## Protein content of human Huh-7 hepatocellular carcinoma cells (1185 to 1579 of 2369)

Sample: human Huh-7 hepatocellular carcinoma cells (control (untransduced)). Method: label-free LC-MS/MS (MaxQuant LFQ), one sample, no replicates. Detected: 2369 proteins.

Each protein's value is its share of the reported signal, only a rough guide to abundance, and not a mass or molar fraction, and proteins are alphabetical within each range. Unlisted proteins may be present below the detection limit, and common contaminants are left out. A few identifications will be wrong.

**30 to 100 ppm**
gene name,protein id
ABCB6,Q9NP58
ABCE1,P61221
ABCF1,Q8NE71
ABHD10,Q9NUJ1
ABI1,Q8IZP0
ACAT1,P24752
ACBD3,Q9H3P7
ACIN1,Q9UKV3
ACTL6A,O96019
ADD3,Q9UEY8
ADGRL2,O95490
ADRM1,Q16186
ADSL,P30566
AGFG1,P52594
AGT,P01019
AIMP2,Q13155
AK1,P00568
AK3,Q9UIJ7
AKAP1,Q92667
ANXA11,P50995
AP2M1,Q96CW1
AP2S1,P53680
AP3B1,O00203
APEX1,P27695
ARF4,P18085
ARF5,P84085
ARF6,P62330
ARHGAP1,Q07960
ARHGEF2,Q92974
ARMCX3,Q9UH62
ATP5MJ,P56378
ATP5MK,Q96IX5
ATP6V0D1,P61421
ATP6V1C1,P21283
ATXN10,Q9UBB4
ATXN2L,Q8WWM7
B2M,P61769
BCAS2,O75934
BCCIP,Q9P287
BID,P55957
BLMH,Q13867
BOLA2,Q9H3K6
BORCS6,Q96GS4
BUB3,O43684
CAB39,Q9Y376
CAD,P27708
CAP2,P40123
CAPN1,P07384
CAPNS1,P04632
CAPRIN1,Q14444
CAPZA2,P47755
CARM1,Q86X55
CAT,P04040
CCAR1,Q8IX12
CCS,O14618
CD151,P48509
CDK5RAP3,Q96JB5
CELF1,Q92879
CENPV,Q7Z7K6
CHCHD2,Q9Y6H1
CHERP,Q8IWX8
CHMP4B,Q9H444
CIAPIN1,Q6FI81
CIT,O14578
CLPX,O76031
CLTB,P09497
CLU,P10909
CLUH,O75153
CNPY2,Q9Y2B0
COX20,Q5RI15
CPM,P14384
CPNE1,Q99829
CPOX,P36551
CPSF1,Q10570
CPSF3,Q9UKF6
CPSF7,Q8N684
CSDE1,O75534
CSNK2A1,P68400
CSTF1,Q05048
CSTF3,Q12996
CTNNBL1,Q8WYA6
CUL2,Q13617
CUL4B,Q13620
DAZAP1,Q96EP5
DBT,P11182
DDAH2,O95865
DDI2,Q5TDH0
DDX23,Q9BUQ8
DDX42,Q86XP3
DHX30,Q7L2E3
DIABLO,Q9NR28
DNAJA3,Q96EY1
DPM1,O60762
DPY30,Q9C005
DRG1,Q9Y295
DSC2,Q02487
DSTN,P60981
DTYMK,P23919
DUSP9,Q99956
DYNC1I2,Q13409
ECHS1,P30084
ECPAS,Q5VYK3
EDF1,O60869
EEF1E1,O43324
EHHADH,Q08426
EIF2B2,P49770
EIF3J,O75822
EIF4A2,Q14240
EIF4G2,P78344
EIF4H,Q15056
ELOC,Q15369
ELP1,O95163
EML4,Q9HC35
EPB41,P11171
EPB41L5,Q9HCM4
ESYT2,A0FGR8
ETF1,P62495
EWSR1,Q01844
FAM136A,Q96C01
FAM186B,Q8IYM0
FAM50A,Q14320
FARSB,Q9NSD9
FECH,P22830
FGFR4,P22455
FKBP10,Q96AY3
FKBP1A,P62942
FKBP2,P26885
FKBP3,Q00688
FSCN1,Q16658
FTSJ3,Q8IY81
G6PD,P11413
GAPVD1,Q14C86
GBA1,P04062
GBF1,Q92538
GGH,Q92820
GK,P32189
GLB1,P16278
GLO1,Q04760
GNS,P15586
GOSR2,O14653
GOT1,P17174
GPS1,Q13098
GRB2,P62993
GRHPR,Q9UBQ7
H1-10,Q92522
H2AC14,Q99878
HADH,Q16836
HCFC1,P51610
HDAC2,Q92769
HK2,P52789
HNRNPH2,P55795
HPCAL1,P37235
HSBP1,O75506
HSD17B2,P37059
HSDL2,Q6YN16
IDE,P14735
IDH3B,O43837
IK,Q13123
IMPDH2,P12268
IRF2BP2,Q7Z5L9
ITPA,Q9BY32
KIF21A,Q7Z4S6
KLC1,Q07866
L2HGDH,Q9H9P8
LAMP2,P13473
LARP1,Q6PKG0
LDLR,P01130
LEMD3,Q9Y2U8
LMF2,Q9BU23
LMO7,Q8WWI1
LUC7L3,O95232
LYPLAL1,Q5VWZ2
MAP2K1,Q02750
MARCHF5,Q9NX47
MCCC2,Q9HCC0
MCU,Q8NE86
ME1,P48163
MGAT4A,Q9UM21
MIF,P14174
MIX23,Q4VC31
MPDU1,O75352
MPHOSPH10,O00566
MPZL1,O95297
MRPL12,P52815
MRPL37,Q9BZE1
MRPL39,Q9NYK5
MRPS22,P82650
MRPS28,Q9Y2Q9
MRPS34,P82930
MRPS35,P82673
MRPS7,Q9Y2R9
MRTO4,Q9UKD2
MTCH1,Q9NZJ7
MTREX,P42285
MYO1C,O00159
NACA,Q13765
NAPG,Q99747
NDRG1,Q92597
NDUFAF3,Q9BU61
NDUFB1,O75438
NDUFB3,O43676
NDUFB5,O43674
NDUFB8,O95169
NDUFS4,O43181
NELFCD,Q8IXH7
NIP7,Q9Y221
NME3,Q13232
NOC2L,Q9Y3T9
NPEPPS,P55786
NPLOC4,Q8TAT6
NRAS,P01111
NT5C2,P49902
NUCB2,P80303
NUDT21,O43809
NUP153,P49790
NUP160,Q12769
NUP54,Q7Z3B4
NUP98,P52948
P3H1,Q32P28
PAFAH1B1,P43034
PAIP1,Q9H074
PAM16,Q9Y3D7
PARD6B,Q9BYG5
PCNP,Q8WW12
PDCD11,Q14690
PDCD4,Q53EL6
PDCD5,O14737
PDCD6,O75340
PEG10,Q86TG7
PES1,O00541
PFDN2,Q9UHV9
PFDN6,O15212
PGM2,Q96G03
PGM3,O95394
PHF5A,Q7RTV0
PHIP,Q8WWQ0
PI4K2A,Q9BTU6
PIP4K2C,Q8TBX8
PLAA,Q9Y263
PLD3,Q8IV08
PMPCB,O75439
POFUT1,Q9H488
POLDIP2,Q9Y2S7
POLDIP3,Q9BY77
POLR2A,P24928
PPP2CB,P62714
PPP6C,O00743
PPP6R3,Q5H9R7
PPT1,P50897
PRDX5,P30044
PRKACA,P17612
PRKAR1A,P10644
PRKCI,P41743
PRKRA,O75569
PRMT5,O14744
PROM1,O43490
PRPF31,Q8WWY3
PRPF4,O43172
PRPF40A,O75400
PRPF6,O94906
PRPS1,P60891
PRRC1,Q96M27
PSMA2,P25787
PSMB2,P49721
PSMB3,P49720
PSMB7,Q99436
PSMD8,P48556
PTCD3,Q96EY7
PTGR1,Q14914
PTPN11,Q06124
PYGL,P06737
QPRT,Q15274
QSOX2,Q6ZRP7
RAB33B,Q9H082
RAB3GAP1,Q15042
RAB5B,P61020
RAP1A,P62834
RAP2B,P61225
RAVER1,Q8IY67
RBM12,Q9NTZ6
RBM12B,Q8IXT5
RCC1,P18754
RER1,O15258
RFC2,P35250
RMDN3,Q96TC7
RNH1,P13489
RNPS1,Q15287
ROCK1,Q13464
ROMO1,P60602
RPA3,P35244
RPF2,Q9H7B2
RPL36,Q9Y3U8
RPRD1B,Q9NQG5
RRP12,Q5JTH9
RRS1,Q15050
RTN4IP1,Q8WWV3
S100P,P25815
SAR1B,Q9Y6B6
SCAMP1,O15126
SCAMP4,Q969E2
SCARB2,Q14108
SCD,O00767
SCO1,O75880
SDF2,Q99470
SEC24A,O95486
SEC24D,O94855
SEPTIN7,Q16181
SF1,Q15637
SF3B5,Q9BWJ5
SF3B6,Q9Y3B4
SHTN1,A0MZ66
SLC38A2,Q96QD8
SMARCA1,P28370
SMARCC1,Q92922
SMC2,O95347
SNRPA1,P09661
SNRPC,P09234
SNRPE,P62304
SNRPF,P62306
SNW1,Q13573
SNX1,Q13596
SNX3,O60493
SNX6,Q9UNH7
SOD2,P04179
SORD,Q00796
SORT1,Q99523
SPATS2L,Q9NUQ6
SPCS1,Q9Y6A9
SPTLC3,Q9NUV7
SQOR,Q9Y6N5
SRP54,P61011
SRP72,O76094
SRRM1,Q8IYB3
SRSF10,O75494
SRSF11,Q05519
SRSF9,Q13242
STK26,Q9P289
STMN2,Q93045
STRBP,Q96SI9
STX3,Q13277
STXBP2,Q15833
SUCLG1,P53597
SUMO1,P63165
SUPT6H,Q7KZ85
SYNJ2BP,P57105
TBCA,O75347
TBL1XR1,Q9BZK7
TCOF1,Q13428
TFAM,Q00059
TIMM13,Q9Y5L4
TIMM8B,Q9Y5J9
TIMM9,Q9Y5J7
TMEM126A,Q9H061
TMEM141,Q96I45
TMOD3,Q9NYL9
TNPO3,Q9Y5L0
TOM1,O60784
TOP1,P11387
TOP2B,Q02880
TRA2A,Q13595
TRAM1,Q15629
TRIP10,Q15642
TRMT112,Q9UI30
TSFM,P43897
TSN,Q15631
TSPAN13,O95857
TSPAN6,O43657
TTLL12,Q14166
TUBB4A,P04350
TXNRD1,Q16881
U2AF1L5,P0DN76
U2SURP,O15042
UBA2,Q9UBT2
UBAP2L,Q14157
UBE2G2,P60604
UBE2I,P63279
UBE2K,P61086
UBE2O,Q9C0C9
UBE2V1,Q13404
UBXN4,Q92575
UCHL5,Q9Y5K5
UMPS,P11172
USP39,Q53GS9
USP7,Q93009
USP9X,Q93008
UXS1,Q8NBZ7
VAMP5,O95183
VPS29,Q9UBQ0
WARS1,P23381
WDFY1,Q8IWB7
WDR12,Q9GZL7
XPO5,Q9HAV4
YIPF3,Q9GZM5
ZC3H14,Q6PJT7
ZC3H15,Q8WU90